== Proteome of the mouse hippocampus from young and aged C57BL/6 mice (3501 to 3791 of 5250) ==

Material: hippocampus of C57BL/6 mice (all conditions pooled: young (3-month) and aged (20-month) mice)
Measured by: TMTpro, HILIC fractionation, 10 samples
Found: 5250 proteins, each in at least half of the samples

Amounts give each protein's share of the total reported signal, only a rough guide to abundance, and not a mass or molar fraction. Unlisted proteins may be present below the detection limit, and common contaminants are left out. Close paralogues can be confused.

rank,gene name,protein name,share (ppm)
3501,Scamp2,Secretory carrier-associated membrane protein 2,44
3502,Mast4,Microtubule-associated serine/threonine-protein kinase 4,44
3503,Rbm15,RNA-binding protein 15,44
3504,Nup107,Nuclear pore complex protein Nup107,44
3505,Daglb,Diacylglycerol lipase-beta,44
3506,Acy1,Aminoacylase-1,44
3507,Apbb1,Amyloid beta precursor protein binding family B member 1,44
3508,Trrap,Transformation/transcription domain-associated protein,44
3509,Crot,Peroxisomal carnitine O-octanoyltransferase,44
3510,Hspa13,Heat shock 70 kDa protein 13,44
3511,Cutc,Copper homeostasis protein cutC homolog,44
3512,Armcx3,Armadillo repeat-containing X-linked protein 3,44
3513,Paox,Peroxisomal N(1)-acetyl-spermine/spermidine oxidase,44
3514,Wasf2,Actin-binding protein WASF2,44
3515,Prrc2b,Protein PRRC2B,44
3516,Agpat5,1-acyl-sn-glycerol-3-phosphate acyltransferase epsilon,44
3517,Brd4,Bromodomain-containing protein 4,44
3518,Myo9a,Unconventional myosin-IXa,44
3519,Lzic,Protein LZIC,44
3520,Cops8,COP9 signalosome complex subunit 8,44
3521,Phf5a,PHD finger-like domain-containing protein 5A,44
3522,Mrpl41,Large ribosomal subunit protein mL41,44
3523,Cops7b,COP9 signalosome complex subunit 7b,44
3524,Trmt6,tRNA (adenine(58)-N(1))-methyltransferase non-catalytic subunit TRM6,44
3525,Ppp4r3a,Serine/threonine-protein phosphatase 4 regulatory subunit 3A,43
3526,Pkia,cAMP-dependent protein kinase inhibitor alpha,43
3527,Snx32,Sorting nexin-32,43
3528,Arf4,ADP-ribosylation factor 4,43
3529,Eif3f,Eukaryotic translation initiation factor 3 subunit F,43
3530,Ghitm,Growth hormone-inducible transmembrane protein,43
3531,Sfr1,Swi5-dependent recombination DNA repair protein 1 homolog,43
3532,Atpaf1,ATP synthase mitochondrial F1 complex assembly factor 1,43
3533,Kpna4,Importin subunit alpha-3,43
3534,Rab22a,Ras-related protein Rab-22A,43
3535,Eif3m,Eukaryotic translation initiation factor 3 subunit M,43
3536,Glrx,Glutaredoxin-1,43
3537,Zer1,Protein zer-1 homolog,43
3538,Mfap1b/Mfap1a,Microfibrillar-associated protein 1B,43
3539,Ncbp1,Nuclear cap-binding protein subunit 1,43
3540,Thoc2,THO complex subunit 2,43
3541,Fibp,Acidic fibroblast growth factor intracellular-binding protein,43
3542,Lpgat1,Acyl-CoA:lysophosphatidylglycerol acyltransferase 1,43
3543,Mfn1,Mitofusin-1,43
3544,Vasp,Vasodilator-stimulated phosphoprotein,43
3545,Bckdk,Branched-chain alpha-ketoacid dehydrogenase kinase,43
3546,Gng2,Guanine nucleotide-binding protein G(I)/G(S)/G(O) subunit gamma-2,43
3547,Pcyt1b,Choline-phosphate cytidylyltransferase B,43
3548,Bcl7a,B-cell CLL/lymphoma 7 protein family member A,43
3549,Entpd2,Ectonucleoside triphosphate diphosphohydrolase 2,43
3550,Kcnj13,Inward rectifier potassium channel 13,43
3551,Chn1,N-chimaerin,43
3552,Fibcd1,Fibrinogen C domain-containing protein 1,43
3553,Serpini1,Neuroserpin,43
3554,Lima1,LIM domain and actin-binding protein 1,43
3555,Wars2,"Tryptophan--tRNA ligase, mitochondrial",43
3556,Nipal3,NIPA-like protein 3,43
3557,Ccdc25,Coiled-coil domain-containing protein 25,43
3558,Hecw2,E3 ubiquitin-protein ligase HECW2,43
3559,Ramac,RNA guanine-N7 methyltransferase activating subunit,43
3560,Cc2d1b,Coiled-coil and C2 domain-containing protein 1B,43
3561,Rbbp4,Histone-binding protein RBBP4,42
3562,Wdr41,WD repeat-containing protein 41,42
3563,Cpeb2,Cytoplasmic polyadenylation element-binding protein 2,42
3564,Nup214,Nuclear pore complex protein Nup214,42
3565,Plekhb1,Pleckstrin homology domain-containing family B member 1,42
3566,Hmgcs2,"Hydroxymethylglutaryl-CoA synthase, mitochondrial",42
3567,Stau2,Double-stranded RNA-binding protein Staufen homolog 2,42
3568,Tmem132a,Transmembrane protein 132A,42
3569,Slitrk1,SLIT and NTRK-like protein 1,42
3570,Vti1b,Vesicle transport through interaction with t-SNAREs homolog 1B,42
3571,Snx7,Sorting nexin-7,42
3572,Ankrd17,Ankyrin repeat domain-containing protein 17,42
3573,Mcts1/Mcts2,Malignant T-cell-amplified sequence 1,42
3574,Csnk2b,Casein kinase II subunit beta,42
3575,Ythdc1,YTH domain-containing protein 1,42
3576,Lrrtm4,Leucine-rich repeat transmembrane neuronal protein 4,42
3577,Syt11,Synaptotagmin-11,42
3578,Lamp5,Lysosome-associated membrane glycoprotein 5,42
3579,Edil3,EGF-like repeat and discoidin I-like domain-containing protein 3,42
3580,Stxbp6,Syntaxin-binding protein 6,42
3581,Fam91a1,Protein FAM91A1,42
3582,Tbcc,Tubulin-specific chaperone C,42
3583,Sntb2,Beta-2-syntrophin,42
3584,Fam241b,Protein FAM241B,42
3585,Fam171a1,"Family with sequence similarity 171, member A1",42
3586,Efcab3,EF-hand calcium binding domain 3,42
3587,Sv2c,Synaptic vesicle glycoprotein 2C,42
3588,Ebag9,Receptor-binding cancer antigen expressed on SiSo cells,42
3589,Rundc3b,RUN domain-containing protein 3B,42
3590,Idi1,Isopentenyl-diphosphate Delta-isomerase 1,42
3591,Wdr5,WD repeat-containing protein 5,42
3592,Reep5,Receptor expression-enhancing protein 5,42
3593,Ncstn,Nicastrin,42
3594,Fads1,Acyl-CoA (8-3)-desaturase,42
3595,Acot2,"Acyl-coenzyme A thioesterase 2, mitochondrial",42
3596,Hsd11b1,11-beta-hydroxysteroid dehydrogenase 1,42
3597,Coq3,"Ubiquinone biosynthesis O-methyltransferase, mitochondrial",42
3598,Aatk,Serine/threonine-protein kinase LMTK1,42
3599,Fto,Alpha-ketoglutarate-dependent dioxygenase FTO,41
3600,Adcy8,Adenylate cyclase type 8,41
3601,Rps27l/Rps27,Small ribosomal subunit protein eS27-like,41
3602,Snrpg,Small nuclear ribonucleoprotein G,41
3603,Kcnip2,A-type potassium channel modulatory protein KCNIP2,41
3604,Fhl2,Four and a half LIM domains protein 2,41
3605,Dtymk,Thymidylate kinase,41
3606,Rgs20,Regulator of G-protein signaling 20,41
3607,Rab28,Ras-related protein Rab-28,41
3608,Cbr4,3-oxoacyl-[acyl-carrier-protein] reductase,41
3609,Kcnq5,Potassium voltage-gated channel subfamily KQT member 5,41
3610,Ubxn1,UBX domain-containing protein 1,41
3611,Lyplal1,Lysophospholipase-like protein 1,41
3612,Prex2,"Phosphatidylinositol 3,4,5-trisphosphate-dependent Rac exchanger 2 protein",41
3613,Pcp4l1,Purkinje cell protein 4-like protein 1,41
3614,Ubl7,Ubiquitin-like protein 7,41
3615,Ggps1,Geranylgeranyl pyrophosphate synthase,41
3616,Cbs,Cystathionine beta-synthase,41
3617,Podxl2,Podocalyxin-like protein 2,41
3618,Timm22,Mitochondrial import inner membrane translocase subunit Tim22,41
3619,Hspa12b,Heat shock 70 kDa protein 12B,41
3620,Golph3,Golgi phosphoprotein 3,41
3621,Serinc1,Serine incorporator 1,41
3622,Csnk1g2,Casein kinase I isoform gamma-2,41
3623,Dpcd,Protein DPCD,41
3624,Lrrtm1,Leucine-rich repeat transmembrane neuronal protein 1,41
3625,Spred1,"Sprouty-related, EVH1 domain-containing protein 1",41
3626,Aass,"Alpha-aminoadipic semialdehyde synthase, mitochondrial",41
3627,Naa25,"N-alpha-acetyltransferase 25, NatB auxiliary subunit",41
3628,Lrrn1,Leucine-rich repeat neuronal protein 1,41
3629,Sipa1l2,Signal-induced proliferation-associated 1-like protein 2,41
3630,Arl5a/Arl5b,ADP-ribosylation factor-like protein 5A,40
3631,Rps6kb1,Ribosomal protein S6 kinase beta-1,40
3632,Akap9,A-kinase anchor protein 9,40
3633,Brcc3,Lys-63-specific deubiquitinase BRCC36,40
3634,Cxadr,Coxsackievirus and adenovirus receptor homolog,40
3635,Kcnj11,ATP-sensitive inward rectifier potassium channel 11,40
3636,Map3k4,Mitogen-activated protein kinase kinase kinase 4,40
3637,Atp6v0c,V-type proton ATPase 16 kDa proteolipid subunit c,40
3638,Rnf13,E3 ubiquitin-protein ligase RNF13,40
3639,Eif3k,Eukaryotic translation initiation factor 3 subunit K,40
3640,Yme1l1,ATP-dependent zinc metalloprotease YME1L1,40
3641,Nt5m,"5'(3')-deoxyribonucleotidase, mitochondrial",40
3642,Thbs4,Thrombospondin-4,40
3643,Abcb10,"ATP-binding cassette sub-family B member 10, mitochondrial",40
3644,Mrps26,Small ribosomal subunit protein mS26,40
3645,Taok3,Serine/threonine-protein kinase TAO3,40
3646,Spon1,Spondin-1,40
3647,Glrx5,"Glutaredoxin-related protein 5, mitochondrial",40
3648,P2rx7,P2X purinoceptor 7,40
3649,Dcun1d1,DCN1-like protein 1,40
3650,Pcdhac2,Protocadherin alpha-4,40
3651,Mtus2,Microtubule-associated tumor suppressor candidate 2 homolog,40
3652,Ntrk3,NT-3 growth factor receptor,40
3653,Agtpbp1,Cytosolic carboxypeptidase 1,40
3654,Ap1s1,AP-1 complex subunit sigma-1A,40
3655,Ablim3,Actin-binding LIM protein 3,40
3656,Cacna1c,Voltage-dependent L-type calcium channel subunit alpha-1C,40
3657,Fundc2,FUN14 domain-containing protein 2,40
3658,Fkbp2,Peptidyl-prolyl cis-trans isomerase FKBP2,40
3659,Zyg11b,Protein zyg-11 homolog B,40
3660,Itgb2,Integrin beta-2,39
3661,Tmem87a,Transmembrane protein 87A,39
3662,Sqstm1,Sequestosome-1,39
3663,Naga,Alpha-N-acetylgalactosaminidase,39
3664,Fcho2,F-BAR domain only protein 2,39
3665,Pepd,Xaa-Pro dipeptidase,39
3666,Pcm1,Pericentriolar material 1 protein,39
3667,Ptpre,Receptor-type tyrosine-protein phosphatase epsilon,39
3668,Pcbp3,Poly(rC)-binding protein 3,39
3669,Mcat,"Malonyl-CoA-acyl carrier protein transacylase, mitochondrial",39
3670,Rras,Ras-related protein R-Ras,39
3671,Slc38a3,Sodium-coupled neutral amino acid transporter 3,39
3672,Cfdp1,Craniofacial development protein 1,39
3673,Ash2l,Set1/Ash2 histone methyltransferase complex subunit ASH2,39
3674,Sepsecs,O-phosphoseryl-tRNA(Sec) selenium transferase,39
3675,Trip11,Thyroid hormone receptor interactor 11,39
3676,Ahnak2,,39
3677,S100a1,Protein S100-A1,39
3678,Ubr3,E3 ubiquitin-protein ligase UBR3,39
3679,Flad1,FAD synthase,39
3680,Ache,Acetylcholinesterase,39
3681,Tubb5,Tubulin beta-5 chain,39
3682,Rbm10,RNA-binding protein 10,39
3683,Satb1,DNA-binding protein SATB1,38
3684,Syngr1,Synaptogyrin-1,38
3685,P0C913,Overexpressed in colon carcinoma 1 protein homolog,38
3686,Snu13,NHP2-like protein 1,38
3687,Tmem9b,Transmembrane protein 9B,38
3688,Ighg2c,Ig gamma-2A chain C region secreted form,38
3689,Uqcrh,"Cytochrome b-c1 complex subunit 6, mitochondrial",38
3690,Plppr3,Phospholipid phosphatase-related protein type 3,38
3691,Rpl30,Large ribosomal subunit protein eL30,38
3692,Ttc3,E3 ubiquitin-protein ligase TTC3,38
3693,Luc7l,Putative RNA-binding protein Luc7-like 1,38
3694,RtcA,RNA 3'-terminal phosphate cyclase,38
3695,Nme7,Nucleoside diphosphate kinase homolog 7,38
3696,Rpl36,Large ribosomal subunit protein eL36,38
3697,Fahd1,"Oxaloacetate tautomerase FAHD1, mitochondrial",38
3698,Ube2q1,Ubiquitin-conjugating enzyme E2 Q1,38
3699,Haghl,Hydroxyacylglutathione hydrolase-like protein,38
3700,Nek7,Serine/threonine-protein kinase Nek7,38
3701,Thsd7a,Thrombospondin type-1 domain-containing protein 7A,38
3702,Ntng1,Netrin-G1,38
3703,Slc24a4,Sodium/potassium/calcium exchanger 4,38
3704,Yjefn3,YjeF N-terminal domain-containing protein 3,38
3705,Fchsd2,F-BAR and double SH3 domains protein 2,37
3706,Usp31,Ubiquitin carboxyl-terminal hydrolase,37
3707,Znfx1,NFX1-type zinc finger-containing protein 1,37
3708,Tcf4,Transcription factor 4,37
3709,Prph,Peripherin,37
3710,Tyw5,tRNA wybutosine-synthesizing protein 5,37
3711,Snap23,Synaptosomal-associated protein 23,37
3712,Gpr162,Probable G-protein coupled receptor 162,37
3713,Spryd7,SPRY domain-containing protein 7,37
3714,Pfkfb2,"6-phosphofructo-2-kinase/fructose-2,6-bisphosphatase 2",37
3715,Ctsa,Lysosomal protective protein,37
3716,Kpna1,Importin subunit alpha-5,37
3717,Cmtm5,CKLF-like MARVEL transmembrane domain-containing protein 5,37
3718,Cyp7b1,Cytochrome P450 7B1,37
3719,Tra2a,Transformer-2 protein homolog alpha,37
3720,Pla2g6,85/88 kDa calcium-independent phospholipase A2,37
3721,Plcb4,Phosphoinositide phospholipase C,37
3722,Atat1,Alpha-tubulin N-acetyltransferase 1,37
3723,Nxf1,Nuclear RNA export factor 1,37
3724,Camlg,Guided entry of tail-anchored proteins factor CAMLG,37
3725,Vps28,Vacuolar protein sorting-associated protein 28 homolog,37
3726,Ubxn2b,UBX domain-containing protein 2B,37
3727,Rad21,Double-strand-break repair protein rad21 homolog,37
3728,Faf1,FAS-associated factor 1,37
3729,Khdrbs2,"KH domain-containing, RNA-binding, signal transduction-associated protein 2",37
3730,Dnajc16,DnaJ homolog subfamily C member 16,37
3731,Col24a1,Collagen alpha-1(XXIV) chain,37
3732,Sardh,"Sarcosine dehydrogenase, mitochondrial",37
3733,Csad,Cysteine sulfinic acid decarboxylase,37
3734,Usp19,Ubiquitin carboxyl-terminal hydrolase 19,37
3735,Rbfox1,RNA binding protein fox-1 homolog 1,37
3736,Pex5,Peroxisomal targeting signal 1 receptor,37
3737,Stag1,Cohesin subunit SA-1,37
3738,Tecpr2,Tectonin beta-propeller repeat containing 2,37
3739,Mindy1,Ubiquitin carboxyl-terminal hydrolase MINDY-1,37
3740,Myo16,Unconventional myosin-XVI,37
3741,Otud7b,OTU domain-containing protein 7B,37
3742,Aimp2,Aminoacyl tRNA synthase complex-interacting multifunctional protein 2,37
3743,Ssh2,Protein phosphatase Slingshot homolog 2,37
3744,Atp5mf,"ATP synthase F(0) complex subunit f, mitochondrial",37
3745,Arih1,E3 ubiquitin-protein ligase ARIH1,37
3746,Rap2a,Ras-related protein Rap-2a,37
3747,Jph4,Junctophilin-4,36
3748,Clstn2,Calsyntenin-2,36
3749,Pi4k2a,Phosphatidylinositol 4-kinase type 2-alpha,36
3750,Lrrc49,Leucine-rich repeat-containing protein 49,36
3751,Ppm1l,Protein phosphatase 1L,36
3752,Phkg1,"Phosphorylase b kinase gamma catalytic chain, skeletal muscle/heart isoform",36
3753,Snrpb2,U2 small nuclear ribonucleoprotein B'',36
3754,Slc25a42,Mitochondrial coenzyme A transporter SLC25A42,36
3755,Alpl,"Alkaline phosphatase, tissue-nonspecific isozyme",36
3756,Jcad,Junctional cadherin 5-associated protein,36
3757,Otud4,OTU domain-containing protein 4,36
3758,Prpf4,U4/U6 small nuclear ribonucleoprotein Prp4,36
3759,Pik3r2,Phosphatidylinositol 3-kinase regulatory subunit beta,36
3760,Nup88,Nuclear pore complex protein Nup88,36
3761,Gigyf1,GRB10-interacting GYF protein 1,36
3762,Gpr37,Prosaposin receptor GPR37,36
3763,Cpsf1,Cleavage and polyadenylation specificity factor subunit 1,36
3764,Ighg2b,Immunoglobulin heavy constant gamma 2B,36
3765,Nova1,RNA-binding protein Nova-1,36
3766,Sbno1,Protein strawberry notch homolog 1,36
3767,Ankrd13d,Ankyrin repeat domain-containing protein 13D,36
3768,Trappc14,Trafficking protein particle complex subunit 14,36
3769,Cr1l,Complement component receptor 1-like protein,36
3770,Ncbp3,Nuclear cap-binding protein subunit 3,36
3771,Champ1,Chromosome alignment-maintaining phosphoprotein 1,36
3772,Ociad2,OCIA domain-containing protein 2,36
3773,Hspb1,Heat shock protein beta-1,36
3774,Adcy3,Adenylate cyclase type 3,36
3775,Them6,Protein THEM6,36
3776,Mri1,Methylthioribose-1-phosphate isomerase,36
3777,Nutf2,Nuclear transport factor 2,35
3778,Scn8a,Sodium channel protein type 8 subunit alpha,35
3779,Pde4a,"3',5'-cyclic-AMP phosphodiesterase 4A",35
3780,Snx13,Sorting nexin-13,35
3781,Lin7c,Protein lin-7 homolog C,35
3782,Ca14,Carbonic anhydrase 14,35
3783,Tma7,Translation machinery-associated protein 7,35
3784,Trmt112,Multifunctional methyltransferase subunit TRM112-like protein,35
3785,Tinagl1,Tubulointerstitial nephritis antigen-like,35
3786,Nlrx1,NLR family member X1,35
3787,Cnnm3,Metal transporter CNNM3,35
3788,Reln,Reelin,35
3789,Tgoln1/Tgoln2,Trans-Golgi network integral membrane protein 1,35
3790,Dact3,Dapper homolog 3,35
3791,Fam185a,Protein FAM185A,35